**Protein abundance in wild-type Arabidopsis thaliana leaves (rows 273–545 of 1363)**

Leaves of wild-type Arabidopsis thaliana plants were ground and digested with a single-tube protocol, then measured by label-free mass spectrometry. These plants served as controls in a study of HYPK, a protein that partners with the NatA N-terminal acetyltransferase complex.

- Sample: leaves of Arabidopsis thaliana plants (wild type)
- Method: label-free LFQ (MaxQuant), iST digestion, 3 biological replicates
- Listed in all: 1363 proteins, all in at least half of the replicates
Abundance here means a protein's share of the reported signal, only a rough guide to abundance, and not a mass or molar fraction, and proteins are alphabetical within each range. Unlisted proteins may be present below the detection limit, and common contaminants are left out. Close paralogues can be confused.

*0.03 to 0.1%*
- AAE3 – Oxalate--CoA ligase
- ABCG36 – ABC transporter G family member 36
- ACLB-1 – ATP-citrate synthase beta chain protein 1
- ACO2 – Aconitate hydratase 2, mitochondrial
- ACO3 – Aconitate hydratase 3, mitochondrial
- ADG2 – Glucose-1-phosphate adenylyltransferase large subunit 1, chloroplastic
- ADH2 – Alcohol dehydrogenase class-3
- AIG2B – Protein AIG2 B
- ALAAT1 – Alanine aminotransferase 1, mitochondrial
- ALDH11A3 – NADP-dependent glyceraldehyde-3-phosphate dehydrogenase
- ALDH2B4 – Aldehyde dehydrogenase family 2 member B4, mitochondrial
- AOR – NADPH-dependent alkenal/one oxidoreductase, chloroplastic
- APG – GDSL esterase/lipase APG
- APM1 – Aminopeptidase M1
- APS1 – ATP sulfurylase 1, chloroplastic
- APX3 – L-ascorbate peroxidase 3
- ARP1 – Large ribosomal subunit protein uL3z
- ASP5 – Aspartate aminotransferase, chloroplastic
- At1g30230 – Elongation factor 1-delta 1
- At1g49750 – AT1G49750 protein
- At1g67280 – Probable lactoylglutathione lyase, chloroplastic
- At1g70730 – Probable phosphoglucomutase, cytoplasmic 2
- At1g78850 – EP1-like glycoprotein 3
- At2g19940 – Probable N-acetyl-gamma-glutamyl-phosphate reductase, chloroplastic
- At2g23120 – Expressed protein
- At2g35410 – Putative chloroplast RNA binding protein
- At2g44920 – Thylakoid lumenal 15 kDa protein 1, chloroplastic
- At3g16530 – Lectin-like protein At3g16530
- At3g28220 – AT3g28220/T19D11_3
- At3g28300/At3g28290 – UPF0496 protein At3g28300
- At3g47520 – Malate dehydrogenase, chloroplastic
- At3g52300 – ATP synthase subunit d, mitochondrial
- At3g63540 – Thylakoid lumenal 19 kDa protein, chloroplastic
- At4g18440 – Adenylosuccinate lyase
- At4g22670 – FAM10 family protein At4g22670
- At4g34450 – Coatomer subunit gamma
- At5g13450 – ATP synthase subunit O, mitochondrial
- At5g20950 – Beta-D-glucan exohydrolase-like protein
- At5g58330 – Malate dehydrogenase [NADP], chloroplastic
- ATPC – ATP synthase subunit gamma, mitochondrial
- BCCP1 – Biotin carboxyl carrier protein of acetyl-CoA carboxylase 1, chloroplastic
- BG3 – Probable glucan endo-1,3-beta-glucosidase BG3
- BGLU44 – Beta-glucosidase 44
- BTF3 – Basic transcription factor 3
- CAC2 – Biotin carboxylase, chloroplastic
- CAC3 – Acetyl-coenzyme A carboxylase carboxyl transferase subunit alpha, chloroplastic
- CHLI1 – Magnesium-chelatase subunit ChlI-1, chloroplastic
- COX6B-1 – Cytochrome c oxidase subunit 6b-1
- CPX1 – Coproporphyrinogen-III oxidase 1, chloroplastic
- CRD1 – Magnesium-protoporphyrin IX monomethyl ester [oxidative] cyclase, chloroplastic
- DBP – Remorin
- DHAR3 – Glutathione S-transferase DHAR3, chloroplastic
- EMB1467 – NADH dehydrogenase [ubiquinone] iron-sulfur protein 1, mitochondrial
- F17A17.37 – F17A17.37 protein
- FTSH5 – ATP-dependent zinc metalloprotease FTSH 5, chloroplastic
- GLN1-2 – Glutamine synthetase cytosolic isozyme 1-2
- GLO2 – Glycolate oxidase 2
- GLX1 – Lactoylglutathione lyase GLX1
- GLYR1 – Glyoxylate/succinic semialdehyde reductase 1
- GRF10 – 14-3-3-like protein GF14 epsilon
- GRF3 – 14-3-3-like protein GF14 psi
- GRXC2 – Glutaredoxin-C2
- GSL-OH – Probable 2-oxoacid dependent dioxygenase
- GSTF10 – Glutathione S-transferase F10
- GWD1 – Alpha-glucan water dikinase 1, chloroplastic
- HEMC – Porphobilinogen deaminase, chloroplastic
- HOL1 – Thiocyanate methyltransferase 1
- HSP70-10 – Heat shock 70 kDa protein 10, mitochondrial
- HSP70-15 – Heat shock 70 kDa protein 15
- JAL5 – Jacalin-related lectin 5
- KIN1 – Stress-induced protein KIN1
- LIR1 – Light-regulated protein 1, chloroplastic
- LRX3 – Leucine-rich repeat extensin-like protein 3
- MP3 – Probable steroid-binding protein 3
- MPPbeta – Probable mitochondrial-processing peptidase subunit beta, mitochondrial
- MSD1 – Superoxide dismutase [Mn] 1, mitochondrial
- MTHFR1 – Methylenetetrahydrofolate reductase (NADH) 1
- NIR1 – Ferredoxin--nitrite reductase, chloroplastic
- OOP – Organellar oligopeptidase A, chloroplastic/mitochondrial
- P5CSA – Delta-1-pyrroline-5-carboxylate synthase A
- PAB8 – Polyadenylate-binding protein 8
- PAP1 – Probable plastid-lipid-associated protein 1, chloroplastic
- PAP3 – Probable plastid-lipid-associated protein 3, chloroplastic
- PAP6 – Plastid-lipid-associated protein 6, chloroplastic
- PDIL1-4 – Protein disulfide isomerase-like 1-4
- PED1 – 3-ketoacyl-CoA thiolase 2, peroxisomal
- PGM1 – 2,3-bisphosphoglycerate-independent phosphoglycerate mutase 1
- PGMP – Phosphoglucomutase, chloroplastic
- PGRL1A – PGR5-like protein 1A, chloroplastic
- PHS1 – Alpha-glucan phosphorylase 1
- PIP2-1 – Aquaporin PIP2-1
- PPC2 – Phosphoenolpyruvate carboxylase 2
- PRF2 – Profilin-2
- PRXIIF – Peroxiredoxin-2F, mitochondrial
- PSAE2 – Photosystem I reaction center subunit IV B, chloroplastic
- PSAH2/PSAH1 – Photosystem I reaction center subunit VI-2, chloroplastic
- PSB33 – Rieske (2Fe-2S) domain-containing protein
- PURA – Adenylosuccinate synthetase, chloroplastic
- QCR7-1 – Cytochrome b-c1 complex subunit 7-1, mitochondrial
- RAN1/RAN3/RAN2 – GTP-binding nuclear protein Ran-1
- RBG8 – Glycine-rich RNA-binding protein 8
- RD22 – BURP domain protein RD22
- RGP2 – UDP-arabinopyranose mutase 2
- RPL11A/RPL11B – Large ribosomal subunit protein uL5z
- RPL12B – Large ribosomal subunit protein uL11y
- RPL13 – Large ribosomal subunit protein uL13c
- RPL13B – Large ribosomal subunit protein eL13z
- RPL15 – Large ribosomal subunit protein uL15c
- RPL19A – Large ribosomal subunit protein eL19x
- rpl2-A – Large ribosomal subunit protein uL2cz/uL2cy
- RPL29 – Large ribosomal subunit protein uL29c
- RPL36B – Large ribosomal subunit protein eL36y
- RPL4A – Large ribosomal subunit protein uL4z
- RPL5 – Large ribosomal subunit protein uL5c
- RPL6 – Large ribosomal subunit protein uL6c
- RPN1A – 26S proteasome non-ATPase regulatory subunit 2 homolog A
- RPN2 – Dolichyl-diphosphooligosaccharide--protein glycosyltransferase subunit 2
- RPS1 – Small ribosomal subunit protein bS1c
- RPS19A – Small ribosomal subunit protein eS19z
- RPS20A – Small ribosomal subunit protein uS10z/uS10x
- RPS2B/RPS2A – Small ribosomal subunit protein uS5y/uS5u/uS5v
- rps3 – Ribosomal protein S3
- RPS3AA – Small ribosomal subunit protein eS1z
- RPSaA – Small ribosomal subunit protein uS2z
- SAM1 – S-adenosylmethionine synthase 1
- SHM4 – Serine hydroxymethyltransferase 4
- STIC2 – Nucleoid-associated protein At2g24020, chloroplastic
- T17J13.250 – ADP-ribosylation factor A1E
- THFS – Formate--tetrahydrofolate ligase
- TOC159 – Translocase of chloroplast 159, chloroplastic
- TPP2 – Tripeptidyl-peptidase 2
- TUBA4/TUBA6/TUBA2 – Tubulin alpha-4 chain
- TUBB5 – Tubulin beta-5 chain
- VDAC1 – Mitochondrial outer membrane protein porin 1
- VDAC3 – Mitochondrial outer membrane protein porin 3
- VHA-C – V-type proton ATPase subunit C
- VHA-E1 – V-type proton ATPase subunit E1
- VIPP1 – Membrane-associated protein VIPP1, chloroplastic
- XTH4 – Xyloglucan endotransglucosylase/hydrolase protein 4
- XYL1 – Alpha-xylosidase 1
- YchF1 – Obg-like ATPase 1

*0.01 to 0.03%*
- ACBP6 – Acyl-CoA-binding domain-containing protein 6
- ADF3 – Actin-depolymerizing factor 3
- AED3 – Aspartyl protease AED3
- AKR2A – Ankyrin repeat domain-containing protein 2A
- ALATS – Alanine--tRNA ligase
- ALDH2C4 – Aldehyde dehydrogenase family 2 member C4
- AMC4 – Metacaspase-4
- AMY3 – Alpha-amylase 3, chloroplastic
- APA1 – Aspartic proteinase A1
- APE1 – Acclimation of photosynthesis to environment
- APT1 – Adenine phosphoribosyltransferase 1, chloroplastic
- APXT – L-ascorbate peroxidase T, chloroplastic
- At1g07660 – Histone H4
- At1g07790/At3g46030 – Histone H2B.1
- At1g09640 – Probable elongation factor 1-gamma 1
- At1g23190 – Probable phosphoglucomutase, cytoplasmic 1
- At1g24360 – 3-oxoacyl-[acyl-carrier-protein] reductase, chloroplastic
- At2g21390 – Coatomer subunit alpha-2
- At3g05900 – Neurofilament protein-like protein
- At3g13930 – Dihydrolipoyllysine-residue acetyltransferase component 2 of pyruvate dehydrogenase complex, mitochondrial
- At3g23600 – Alpha/beta-Hydrolases superfamily protein
- At3g24170 – Glutathione reductase, cytosolic
- At3g52990 – Pyruvate kinase
- At3g58610 – Ketol-acid reductoisomerase, chloroplastic
- At4g26910 – Dihydrolipoyllysine-residue succinyltransferase component of 2-oxoglutarate dehydrogenase complex 2, mitochondrial
- At5g02240 – Uncharacterized protein At5g02240
- At5g06290 – 2-Cys peroxiredoxin BAS1-like, chloroplastic
- At5g13850 – Nascent polypeptide-associated complex subunit alpha-like protein 3
- At5g13980 – Probable alpha-mannosidase At5g13980
- At5g22580 – Stress-response A/B barrel domain-containing protein At5g22580
- ATJ3 – Chaperone protein dnaJ 3
- atpB – ATP synthase subunit beta, chloroplastic
- ATX1 – Copper transport protein ATX1
- AXX17_At2g17060 – FHA domain-containing protein
- AXX17_At3g54180 – Rhodanese domain-containing protein
- BCA4 – Beta carbonic anhydrase 4
- CAO – Signal recognition particle 43 kDa protein, chloroplastic
- CCH – Copper transport protein CCH
- CCT8 – T-complex protein 1 subunit theta
- CLPR2 – ATP-dependent Clp protease proteolytic subunit-related protein 2, chloroplastic
- CML27 – Probable calcium-binding protein CML27
- CP33 – RNA-binding protein CP33, chloroplastic
- CRT2 – Calreticulin-2
- CuAOalpha2 – Amine oxidase [copper-containing] alpha 2, peroxisomal
- CYN – Cyanate hydratase
- CYP18-4 – Peptidyl-prolyl cis-trans isomerase CYP18-4
- CYP19-2 – Peptidyl-prolyl cis-trans isomerase CYP19-2
- CYP37 – Peptidyl-prolyl cis-trans isomerase CYP37, chloroplastic
- CYS1 – Cysteine proteinase inhibitor 1
- CYSC1 – Bifunctional L-3-cyanoalanine synthase/cysteine synthase C1, mitochondrial
- DAP – LL-diaminopimelate aminotransferase, chloroplastic
- DEGP1 – Protease Do-like 1, chloroplastic
- DGR2 – Protein DUF642 L-GALACTONO-1,4-LACTONE-RESPONSIVE GENE 2
- DPE2 – 4-alpha-glucanotransferase DPE2
- EBP1 – ERBB-3 BINDING PROTEIN 1
- EMB1241 – GrpE protein homolog
- F22O6_120 – At3g52500
- FBA3 – Fructose-bisphosphate aldolase 3, chloroplastic
- FBA5 – Fructose-bisphosphate aldolase 5, cytosolic
- FDH1 – Formate dehydrogenase, chloroplastic/mitochondrial
- FER1 – Ferritin-1, chloroplastic
- FER4 – Ferritin-4, chloroplastic
- FFC – Signal recognition particle subunit SRP54, chloroplastic
- FUM1 – Fumarate hydratase 1, mitochondrial
- FUM2 – Fumarate hydratase 2
- GAD2 – Glutamate decarboxylase 2
- GDH3 – Glycine cleavage system H protein 3, mitochondrial
- GEP – Probable glutamyl endopeptidase, chloroplastic
- GLDP2 – Glycine dehydrogenase (decarboxylating) 2, mitochondrial
- GLN1-1 – Glutamine synthetase cytosolic isozyme 1-1
- GRF6 – 14-3-3-like protein G-BOX factor 14 lambda
- GRF7 – 14-3-3-like protein GF14 nu
- GRF9 – 14-3-3-like protein GF14 mu
- GSA1 – Glutamate-1-semialdehyde 2,1-aminomutase 1, chloroplastic
- GSH1 – Glutamate--cysteine ligase, chloroplastic
- GSTU20 – Glutathione S-transferase U20
- HEMB1 – Delta-aminolevulinic acid dehydratase 1, chloroplastic
- HSP70-17 – Heat shock 70 kDa protein 17
- IDH5 – Isocitrate dehydrogenase [NAD] catalytic subunit 5, mitochondrial
- IMDH1 – 3-isopropylmalate dehydrogenase 1, chloroplastic
- ISPG – 4-hydroxy-3-methylbut-2-en-1-yl diphosphate synthase (ferredoxin), chloroplastic
- KAS1 – 3-oxoacyl-[acyl-carrier-protein] synthase I, chloroplastic
- KEA1 – K(+) efflux antiporter 1, chloroplastic
- KPNB1 – Importin subunit beta-1
- LEC – Lectin-like protein LEC
- MEE59 – AT4g37300/C7A10_60
- MFP1 – MAR-binding filament-like protein 1
- MPPalpha1 – Probable mitochondrial-processing peptidase subunit alpha-1, mitochondrial
- MRH10.13 – HAD superfamily, subfamily IIIB acid phosphatase
- MSR4 – Peptide methionine sulfoxide reductase A4, chloroplastic
- NAP1;2 – Nucleosome assembly protein 1;2
- NUCL1 – Nucleolin 1
- OEP161 – Outer envelope pore protein 16-1, chloroplastic
- PAB2 – Polyadenylate-binding protein 2
- PAD1 – Proteasome subunit alpha type-7-A
- PAP4 – Probable plastid-lipid-associated protein 4, chloroplastic
- PAT1 – Anthranilate phosphoribosyltransferase, chloroplastic
- PDH2 – Pyruvate dehydrogenase E1 component subunit beta-1, mitochondrial
- PDIL2-1 – Protein disulfide-isomerase like 2-1
- PGD2 – 6-phosphogluconate dehydrogenase, decarboxylating 2
- PMM – Phosphomannomutase
- PPL1 – PsbP-like protein 1, chloroplastic
- RD2 – Adenine nucleotide alpha hydrolases-like superfamily protein
- RPE – Ribulose-5-phosphate-3-epimerase, chloroplastic
- RPL10 – Large ribosomal subunit protein uL10c
- RPL13AB – Large ribosomal subunit protein uL13y
- rpl14 – 50S ribosomal protein L14, chloroplastic
- RPL18AB – Large ribosomal subunit protein eL20y
- RPL24B/RPL24A – Large ribosomal subunit protein eL24y
- RPL32A – Large ribosomal subunit protein eL32z
- RPP0B/RPP0A – Large ribosomal subunit protein uL10y
- RPS10A/RPS10C – Small ribosomal subunit protein eS10z
- RPS13B – Small ribosomal subunit protein uS15y
- RPS15D – Small ribosomal subunit protein uS19x
- RPS17 – Small ribosomal subunit protein uS17c
- RPS25E/RPS25D/RPS25A – Small ribosomal subunit protein eS25w
- rps7 – 30S ribosomal protein S7, chloroplastic
- RPS9B – Small ribosomal subunit protein uS4z
- SAR1B – Small COPII coat GTPase SAR1B
- SEC31B – Protein transport protein SEC31 homolog B
- SFGH – S-formylglutathione hydrolase
- SIR – Assimilatory sulfite reductase (ferredoxin), chloroplastic
- T12E18_90 – AT3g54400/T12E18_90
- T22E16.70 – 2-oxoglutarate dehydrogenase, E1 subunit-like protein
- T23J7.130 – Aldose 1-epimerase
- TRXM2 – Thioredoxin M2, chloroplastic
- TSN2 – Ribonuclease TUDOR 2
- TUBB4 – Tubulin beta-4 chain
- VDAC2 – Mitochondrial outer membrane protein porin 2
- VHA-a3 – V-type proton ATPase subunit a3
- VLN2 – Villin-2
- VTE3 – 2-methyl-6-phytyl-1,4-hydroquinone methyltransferase, chloroplastic